== PG 20:1_18:1 ==

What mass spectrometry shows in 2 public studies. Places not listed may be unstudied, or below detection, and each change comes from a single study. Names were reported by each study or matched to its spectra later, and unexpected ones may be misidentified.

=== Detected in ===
* RCC4 cells (Homo sapiens); 1 study
* bone marrow-derived macrophages (Mus musculus); 1 study

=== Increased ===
* LPS plus IFNγ vs untreated — bone marrow-derived macrophages from mice — 3.8x (n=4)